# Proteins of human left ventricular septal myocardium in aortic stenosis (rows 1–235 of 2823)

Heart muscle was taken from the subaortic interventricular septum of adults having surgery for isolated, severe chronic aortic stenosis. Patients with mixed valve disease, other valve lesions or significant coronary artery disease were excluded. A narrowed aortic valve forces the left ventricle to pump against raised pressure, which typically leads to thickening of the ventricular wall.

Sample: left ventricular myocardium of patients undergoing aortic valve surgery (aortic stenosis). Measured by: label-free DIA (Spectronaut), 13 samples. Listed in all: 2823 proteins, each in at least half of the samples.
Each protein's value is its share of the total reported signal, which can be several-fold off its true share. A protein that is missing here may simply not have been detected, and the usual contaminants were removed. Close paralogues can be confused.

| gene | accession | name | share (%) |
| --- | --- | --- | --- |
| MYH7 | P12883 | Myosin-7 | 8.7 |
| ACTG1 | P63261 | Actin, cytoplasmic 2 | 8 |
| DES | P17661 | Desmin | 3.9 |
| ATP5F1A | P25705 | ATP synthase F(1) complex subunit alpha, mitochondrial | 2 |
| ATP5F1B | P06576 | ATP synthase F(1) complex subunit beta, mitochondrial | 1.8 |
| CKMT2 | P17540 | Creatine kinase S-type, mitochondrial | 1.6 |
| SLC25A4 | P12235 | ADP/ATP translocase 1 | 1.5 |
| CKM | P06732 | Creatine kinase M-type | 1.3 |
| MYBPC3 | Q14896 | Myosin-binding protein C, cardiac-type | 1.3 |
| ACTN2 | P35609 | Alpha-actinin-2 | 1.2 |
| TNNC1 | P63316 | Troponin C, slow skeletal and cardiac muscles | 1.2 |
| MB | P02144 | Myoglobin | 1.1 |
| TPM2 | P07951 | Tropomyosin beta chain | 1 |
| HSPB1 | P04792 | Heat shock protein beta-1 | 0.97 |
| FABP3 | P05413 | Fatty acid-binding protein, heart | 0.9 |
| MYL3 | P08590 | Myosin light chain 3 | 0.71 |
| ACO2 | Q99798 | Aconitate hydratase, mitochondrial | 0.65 |
| GOT2 | P00505 | Aspartate aminotransferase, mitochondrial | 0.58 |
| LDB3 | O75112 | LIM domain-binding protein 3 | 0.56 |
| ACTA1 | P68133 | Actin, alpha skeletal muscle | 0.55 |
| TNNI3 | P19429 | Troponin I, cardiac muscle | 0.51 |
| MYL4 | P12829 | Myosin light chain 4 | 0.48 |
| GAPDH | P04406 | Glyceraldehyde-3-phosphate dehydrogenase | 0.46 |
| HBB | P68871 | Hemoglobin subunit beta | 0.44 |
| CRYAB | P02511 | Alpha-crystallin B chain | 0.44 |
| LDHA | P00338 | L-lactate dehydrogenase A chain | 0.42 |
| IDH2 | P48735 | Isocitrate dehydrogenase [NADP], mitochondrial | 0.39 |
| VIM | P08670 | Vimentin | 0.39 |
| COL6A3 | P12111 | Collagen alpha-3(VI) chain | 0.38 |
| ACADVL | P49748 | Very long-chain specific acyl-CoA dehydrogenase, mitochondrial | 0.36 |
| PRELP | P51888 | Prolargin | 0.35 |
| PDHA1 | P08559 | Pyruvate dehydrogenase E1 component subunit alpha, somatic form, mitochondrial | 0.34 |
| UQCRC1 | P31930 | Cytochrome b-c1 complex subunit 1, mitochondrial | 0.33 |
| HBA1 | P69905 | Hemoglobin subunit alpha | 0.33 |
| CS | O75390 | Citrate synthase, mitochondrial | 0.33 |
| LDHB | P07195 | L-lactate dehydrogenase B chain | 0.32 |
| UQCRC2 | P22695 | Cytochrome b-c1 complex subunit 2, mitochondrial | 0.32 |
| ATP5IF1 | Q9UII2 | ATPase inhibitor, mitochondrial | 0.32 |
| ATP5MG | O75964 | ATP synthase F(0) complex subunit g, mitochondrial | 0.3 |
| ATP5F1C | P36542 | ATP synthase F(1) complex subunit gamma, mitochondrial | 0.29 |
| CYCS | P99999 | Cytochrome c | 0.28 |
| MYOM2 | P54296 | Myomesin-2 | 0.28 |
| MYOZ2 | Q9NPC6 | Myozenin-2 | 0.28 |
| CASQ2 | O14958 | Calsequestrin-2 | 0.27 |
| H3C15 | Q71DI3 | Histone H3.2 | 0.26 |
| COL6A1 | P12109 | Collagen alpha-1(VI) chain | 0.26 |
| TPM3 | P06753 | Tropomyosin alpha-3 chain | 0.26 |
| CKB | P12277 | Creatine kinase B-type | 0.26 |
| ALB | P02768 | Albumin | 0.25 |
| TTN | Q8WZ42 | Titin | 0.25 |
| SLC25A3 | Q00325 | Solute carrier family 25 member 3 | 0.25 |
| HADHB | P55084 | Trifunctional enzyme subunit beta, mitochondrial | 0.25 |
| NDUFS3 | O75489 | NADH dehydrogenase [ubiquinone] iron-sulfur protein 3, mitochondrial | 0.25 |
| H2BC11/H2BC17/H2BC3/… | P06899 | Histone H2B type 1-J | 0.24 |
| ATP5PB | P24539 | ATP synthase peripheral stalk subunit b, mitochondrial | 0.24 |
| NDUFA4 | O00483 | Cytochrome c oxidase subunit NDUFA4 | 0.24 |
| MDH2 | P40926 | Malate dehydrogenase, mitochondrial | 0.24 |
| GOT1 | P17174 | Aspartate aminotransferase, cytoplasmic | 0.23 |
| APCS | P02743 | Serum amyloid P-component | 0.23 |
| RPS27A | P62979 | Ubiquitin-ribosomal protein eS31 fusion protein | 0.23 |
| TPM1 | P09493 | Tropomyosin alpha-1 chain | 0.23 |
| SDHA | P31040 | Succinate dehydrogenase [ubiquinone] flavoprotein subunit, mitochondrial | 0.22 |
| ECH1 | Q13011 | Delta(3,5)-Delta(2,4)-dienoyl-CoA isomerase, mitochondrial | 0.21 |
| PKM | P14618 | Pyruvate kinase PKM | 0.2 |
| COX5A | P20674 | Cytochrome c oxidase subunit 5A, mitochondrial | 0.19 |
| DLD | P09622 | Dihydrolipoyl dehydrogenase, mitochondrial | 0.19 |
| TGM2 | P21980 | Protein-glutamine gamma-glutamyltransferase 2 | 0.19 |
| MYL2 | P10916 | Myosin regulatory light chain 2, ventricular/cardiac muscle isoform | 0.19 |
| SORBS2 | O94875 | Sorbin and SH3 domain-containing protein 2 | 0.18 |
| ACADM | P11310 | Medium-chain specific acyl-CoA dehydrogenase, mitochondrial | 0.18 |
| NDUFV1 | P49821 | NADH dehydrogenase [ubiquinone] flavoprotein 1, mitochondrial | 0.18 |
| ACAT1 | P24752 | Acetyl-CoA acetyltransferase, mitochondrial | 0.18 |
| LMNA | P02545 | Prelamin-A/C | 0.18 |
| COL4A5 | P29400 | Collagen alpha-5(IV) chain | 0.17 |
| COL6A2 | P12110 | Collagen alpha-2(VI) chain | 0.16 |
| VDAC1 | P21796 | Non-selective voltage-gated ion channel VDAC1 | 0.16 |
| SLC25A5 | P05141 | ADP/ATP translocase 2 | 0.16 |
| OGDH | Q02218 | 2-oxoglutarate dehydrogenase complex component E1 | 0.16 |
| UQCRH | P07919 | Cytochrome b-c1 complex subunit 6, mitochondrial | 0.15 |
| ANXA2 | P07355 | Annexin A2 | 0.15 |
| NDUFS1 | P28331 | NADH-ubiquinone oxidoreductase 75 kDa subunit, mitochondrial | 0.15 |
| HSPA1A/HSPA1B | P0DMV8 | Heat shock 70 kDa protein 1A | 0.15 |
| TNNT2 | P45379 | Troponin T, cardiac muscle | 0.15 |
| COX6B1 | P14854 | Cytochrome c oxidase subunit 6B1 | 0.15 |
| NDUFB4 | O95168 | NADH dehydrogenase [ubiquinone] 1 beta subcomplex subunit 4 | 0.15 |
| UQCRFS1 | P47985 | Cytochrome b-c1 complex subunit Rieske, mitochondrial | 0.15 |
| COL4A2 | P08572 | Collagen alpha-2(IV) chain | 0.14 |
| MGST3 | O14880 | Glutathione S-transferase 3, mitochondrial | 0.14 |
| DECR1 | Q16698 | 2,4-dienoyl-CoA reductase [(3E)-enoyl-CoA-producing], mitochondrial | 0.14 |
| HSPG2 | P98160 | Basement membrane-specific heparan sulfate proteoglycan core protein | 0.14 |
| PDLIM5 | Q96HC4 | PDZ and LIM domain protein 5 | 0.14 |
| COX4I1 | P13073 | Cytochrome c oxidase subunit 4 isoform 1, mitochondrial | 0.14 |
| H4C1 | P62805 | Histone H4 | 0.13 |
| UQCRB | P14927 | Cytochrome b-c1 complex subunit 7 | 0.13 |
| HSPB7 | Q9UBY9 | Heat shock protein beta-7 | 0.13 |
| FLNC | Q14315 | Filamin-C | 0.13 |
| MT-CO2 | P00403 | Cytochrome c oxidase subunit 2 | 0.13 |
| SYNPO2L | Q9H987 | Synaptopodin 2-like protein | 0.13 |
| NIPSNAP2 | O75323 | Protein NipSnap homolog 2 | 0.12 |
| HBE1 | P02100 | Hemoglobin subunit epsilon | 0.12 |
| TUBA1A | Q71U36 | Tubulin alpha-1A chain | 0.12 |
| NDUFS2 | O75306 | NADH dehydrogenase [ubiquinone] iron-sulfur protein 2, mitochondrial | 0.12 |
| ATP5MK | Q96IX5 | ATP synthase F(0) complex subunit k, mitochondrial | 0.12 |
| COL1A2 | P08123 | Collagen alpha-2(I) chain | 0.12 |
| CAVIN1 | Q6NZI2 | Caveolae-associated protein 1 | 0.12 |
| MDH1 | P40925 | Malate dehydrogenase, cytoplasmic | 0.12 |
| CYC1 | P08574 | Cytochrome c1, heme protein, mitochondrial | 0.12 |
| SDHB | P21912 | Succinate dehydrogenase [ubiquinone] iron-sulfur subunit, mitochondrial | 0.12 |
| MYOM1 | P52179 | Myomesin-1 | 0.12 |
| MYOM3 | Q5VTT5 | Myomesin-3 | 0.12 |
| ALDOA | P04075 | Fructose-bisphosphate aldolase A | 0.12 |
| GPI | P06744 | Glucose-6-phosphate isomerase | 0.11 |
| DLST | P36957 | Dihydrolipoyllysine-residue succinyltransferase component of 2-oxoglutarate dehydrogenase complex, mitochondrial | 0.11 |
| COX7C | P15954 | Cytochrome c oxidase subunit 7C, mitochondrial | 0.11 |
| ALDH2 | P05091 | Aldehyde dehydrogenase, mitochondrial | 0.11 |
| APOA1 | P02647 | Apolipoprotein A-I | 0.11 |
| ATP5MF | P56134 | ATP synthase F(0) complex subunit f, mitochondrial | 0.11 |
| IMMT | Q16891 | MICOS complex subunit MIC60 | 0.11 |
| FHL2 | Q14192 | Four and a half LIM domains protein 2 | 0.1 |
| NID2 | Q14112 | Nidogen-2 | 0.1 |
| LAMB2 | P55268 | Laminin subunit beta-2 | 0.1 |
| PGM1 | P36871 | Phosphoglucomutase-1 | 0.1 |
| HSPB2 | Q16082 | Heat shock protein beta-2 | 0.099 |
| UQCRQ | O14949 | Cytochrome b-c1 complex subunit 8 | 0.097 |
| LAMC1 | P11047 | Laminin subunit gamma-1 | 0.096 |
| PGM5 | Q15124 | Phosphoglucomutase-like protein 5 | 0.096 |
| CTSD | P07339 | Cathepsin D | 0.095 |
| P0DOX5 | P0DOX5 | Immunoglobulin gamma-1 heavy chain | 0.095 |
| NDUFA11 | Q86Y39 | NADH dehydrogenase [ubiquinone] 1 alpha subcomplex subunit 11 | 0.094 |
| TUBB4B | P68371 | Tubulin beta-4B chain | 0.092 |
| NDUFA13 | Q9P0J0 | NADH dehydrogenase [ubiquinone] 1 alpha subcomplex subunit 13 | 0.092 |
| VCL | P18206 | Vinculin | 0.091 |
| SOD2 | P04179 | Superoxide dismutase [Mn], mitochondrial | 0.089 |
| ALDOC | P09972 | Fructose-bisphosphate aldolase C | 0.089 |
| NDUFS7 | O75251 | NADH dehydrogenase [ubiquinone] iron-sulfur protein 7, mitochondrial | 0.089 |
| PHB1 | P35232 | Prohibitin 1 | 0.088 |
| PYGM | P11217 | Glycogen phosphorylase, muscle form | 0.088 |
| ACOT1 | Q86TX2 | Acyl-coenzyme A thioesterase 1 | 0.087 |
| ETFB | P38117 | Electron transfer flavoprotein subunit beta | 0.087 |
| NDUFV2 | P19404 | NADH dehydrogenase [ubiquinone] flavoprotein 2, mitochondrial | 0.086 |
| NDUFA10 | O95299 | NADH dehydrogenase [ubiquinone] 1 alpha subcomplex subunit 10, mitochondrial | 0.086 |
| NDUFA9 | Q16795 | NADH dehydrogenase [ubiquinone] 1 alpha subcomplex subunit 9, mitochondrial | 0.085 |
| HADHA | P40939 | Trifunctional enzyme subunit alpha, mitochondrial | 0.084 |
| ACAA2 | P42765 | 3-ketoacyl-CoA thiolase, mitochondrial | 0.081 |
| GLUD1 | P00367 | Glutamate dehydrogenase 1, mitochondrial | 0.081 |
| UQCR10 | Q9UDW1 | Cytochrome b-c1 complex subunit 9 | 0.08 |
| BGN | P21810 | Biglycan | 0.08 |
| HYI | Q5T013 | Putative hydroxypyruvate isomerase | 0.08 |
| EEF1A2 | Q05639 | Elongation factor 1-alpha 2 | 0.079 |
| MAOB | P27338 | Amine oxidase [flavin-containing] B | 0.079 |
| PFKM | P08237 | ATP-dependent 6-phosphofructokinase, muscle type | 0.078 |
| AK3 | Q9UIJ7 | GTP:AMP phosphotransferase AK3, mitochondrial | 0.078 |
| SRL | Q86TD4 | Sarcalumenin | 0.077 |
| YWHAE | P62258 | 14-3-3 protein epsilon | 0.077 |
| MYH13 | Q9UKX3 | Myosin-13 | 0.076 |
| HSPA2 | P54652 | Heat shock-related 70 kDa protein 2 | 0.076 |
| NID1 | P14543 | Nidogen-1 | 0.075 |
| ACSL1 | P33121 | Long-chain-fatty-acid--CoA ligase 1 | 0.074 |
| HSP90AB1 | P08238 | Heat shock protein HSP 90-beta | 0.074 |
| HRC | P23327 | Sarcoplasmic reticulum histidine-rich calcium-binding protein | 0.074 |
| ACTN3 | Q08043 | Alpha-actinin-3 | 0.072 |
| PRDX1 | Q06830 | Peroxiredoxin-1 | 0.072 |
| VDAC2 | P45880 | Non-selective voltage-gated ion channel VDAC2 | 0.071 |
| GSN | P06396 | Gelsolin | 0.07 |
| SMYD1 | Q8NB12 | Histone-lysine N-methyltransferase SMYD1 | 0.068 |
| ANXA6 | P08133 | Annexin A6 | 0.066 |
| HSPA8 | P11142 | Heat shock cognate 71 kDa protein | 0.063 |
| NNT | Q13423 | NAD(P) transhydrogenase, mitochondrial | 0.063 |
| GSTO1 | P78417 | Glutathione S-transferase omega-1 | 0.063 |
| PRDX3 | P30048 | Thioredoxin-dependent peroxide reductase, mitochondrial | 0.063 |
| ECI1 | P42126 | Enoyl-CoA delta isomerase 1, mitochondrial | 0.062 |
| PHB2 | Q99623 | Prohibitin-2 | 0.062 |
| NDUFB10 | O96000 | NADH dehydrogenase [ubiquinone] 1 beta subcomplex subunit 10 | 0.06 |
| CALM1/CALM2/CALM3 | P0DP23 | Calmodulin-1 | 0.06 |
| MAOA | P21397 | Amine oxidase [flavin-containing] A | 0.059 |
| IGHG2 | P01859 | Immunoglobulin heavy constant gamma 2 | 0.059 |
| SLC25A11 | Q02978 | Mitochondrial 2-oxoglutarate/malate carrier protein | 0.059 |
| VCP | P55072 | Transitional endoplasmic reticulum ATPase | 0.059 |
| HNRNPA2B1 | P22626 | Heterogeneous nuclear ribonucleoproteins A2/B1 | 0.058 |
| C1QBP | Q07021 | Complement component 1 Q subcomponent-binding protein, mitochondrial | 0.058 |
| RDX | P35241 | Radixin | 0.057 |
| HBG1 | P69891 | Hemoglobin subunit gamma-1 | 0.057 |
| LGALS3 | P17931 | Galectin-3 | 0.056 |
| HADH | Q16836 | Hydroxyacyl-coenzyme A dehydrogenase, mitochondrial | 0.056 |
| NSFL1C | Q9UNZ2 | NSFL1 cofactor p47 | 0.055 |
| AIFM1 | O95831 | Apoptosis-inducing factor 1, mitochondrial | 0.055 |
| PGAM1 | P18669 | Phosphoglycerate mutase 1 | 0.054 |
| ECHS1 | P30084 | Enoyl-CoA hydratase, mitochondrial | 0.054 |
| ENO3 | P13929 | Beta-enolase | 0.053 |
| NDUFA8 | P51970 | NADH dehydrogenase [ubiquinone] 1 alpha subcomplex subunit 8 | 0.053 |
| CRIP2 | P52943 | Cysteine-rich protein 2 | 0.052 |
| TUFM | P49411 | Elongation factor Tu, mitochondrial | 0.052 |
| NDUFB5 | O43674 | NADH dehydrogenase [ubiquinone] 1 beta subcomplex subunit 5, mitochondrial | 0.051 |
| SYNM | O15061 | Synemin | 0.051 |
| ATP2A2 | P16615 | Sarcoplasmic/endoplasmic reticulum calcium ATPase 2 | 0.051 |
| LAMA2 | P24043 | Laminin subunit alpha-2 | 0.051 |
| PYGB | P11216 | Glycogen phosphorylase, brain form | 0.051 |
| ADPRHL1 | Q8NDY3 | Inactive ADP-ribosyltransferase ARH2 | 0.051 |
| COX7A2 | P14406 | Cytochrome c oxidase subunit 7A2, mitochondrial | 0.051 |
| CLU | P10909 | Clusterin | 0.05 |
| PDLIM3 | Q53GG5 | PDZ and LIM domain protein 3 | 0.05 |
| PEBP1 | P30086 | Phosphatidylethanolamine-binding protein 1 | 0.05 |
| MYH6 | P13533 | Myosin-6 | 0.05 |
| DCXR | Q7Z4W1 | L-xylulose reductase | 0.05 |
| IDH3A | P50213 | Isocitrate dehydrogenase [NAD] subunit alpha, mitochondrial | 0.049 |
| CBR4 | Q8N4T8 | 3-oxoacyl-[acyl-carrier-protein] reductase | 0.048 |
| CRYM | Q14894 | Ketimine reductase mu-crystallin | 0.048 |
| ATP5PO | P48047 | ATP synthase peripheral stalk subunit OSCP, mitochondrial | 0.048 |
| PRDX2 | P32119 | Peroxiredoxin-2 | 0.047 |
| CYB5R3 | P00387 | NADH-cytochrome b5 reductase 3 | 0.047 |
| SLC25A12 | O75746 | Electrogenic aspartate/glutamate antiporter SLC25A12, mitochondrial | 0.047 |
| HK1 | P19367 | Hexokinase-1 | 0.046 |
| PGAM2 | P15259 | Phosphoglycerate mutase 2 | 0.045 |
| COL18A1 | P39060 | Collagen alpha-1(XVIII) chain | 0.045 |
| GYS1 | P13807 | Glycogen [starch] synthase, muscle | 0.045 |
| ACTBL2 | Q562R1 | Beta-actin-like protein 2 | 0.045 |
| HEXA | P06865 | Beta-hexosaminidase subunit alpha | 0.045 |
| HSPB8 | Q9UJY1 | Heat shock protein beta-8 | 0.044 |
| HSPB6 | O14558 | Heat shock protein beta-6 | 0.043 |
| COL6A6 | A6NMZ7 | Collagen alpha-6(VI) chain | 0.043 |
| SUCLA2 | Q9P2R7 | Succinate--CoA ligase [ADP-forming] subunit beta, mitochondrial | 0.042 |
| CDH13 | P55290 | Cadherin-13 | 0.042 |
| DLAT | P10515 | Dihydrolipoyllysine-residue acetyltransferase component of pyruvate dehydrogenase complex, mitochondrial | 0.042 |
| LGALS3BP | Q08380 | Galectin-3-binding protein | 0.042 |
| TINAGL1 | Q9GZM7 | Tubulointerstitial nephritis antigen-like | 0.041 |
| OXCT1 | P55809 | Succinyl-CoA:3-ketoacid coenzyme A transferase 1, mitochondrial | 0.041 |
| EEF1A1/EEF1A1P5 | P68104 | Elongation factor 1-alpha 1 | 0.041 |
| HSP90AA1 | P07900 | Heat shock protein HSP 90-alpha | 0.04 |
| GYG1 | P46976 | Glycogenin-1 | 0.04 |
| SPTAN1 | Q13813 | Spectrin alpha chain, non-erythrocytic 1 | 0.039 |
| TGFBI | Q15582 | Transforming growth factor-beta-induced protein ig-h3 | 0.039 |
| PRDX6 | P30041 | Peroxiredoxin-6 | 0.039 |
| TPI1 | P60174 | Triosephosphate isomerase | 0.038 |
| ETFA | P13804 | Electron transfer flavoprotein subunit alpha, mitochondrial | 0.038 |
| FN1 | P02751 | Fibronectin | 0.038 |

The most abundant proteins are those of the cardiac sarcomere (beta-myosin heavy chain MYH7, cardiac myosin-binding protein C, cardiac troponins I and C, desmin, alpha-actinin-2) and of aerobic energy supply, such as ATP synthase, mitochondrial and muscle creatine kinases, myoglobin and heart fatty acid-binding protein. Hemoglobin comes from blood within the tissue, and collagen VI and prolargin reflect the extracellular matrix. Actin and myosin isoforms share most of their peptides, so which specific isoform a signal is assigned to is uncertain.